**Glycine-rich RNA-binding protein RZ1A (LOC100283145) in Zea mays**

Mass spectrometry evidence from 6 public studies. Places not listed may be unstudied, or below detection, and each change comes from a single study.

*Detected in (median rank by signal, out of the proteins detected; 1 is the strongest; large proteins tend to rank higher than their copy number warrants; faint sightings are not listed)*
root — #710 of 1600 (4 studies, 290 to 1300)
leaf — #1000 of 1500 (1 study)

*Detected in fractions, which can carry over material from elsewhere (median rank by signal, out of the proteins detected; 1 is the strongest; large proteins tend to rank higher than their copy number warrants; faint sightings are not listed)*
root, soluble fraction — #120 of 1100 (1 study)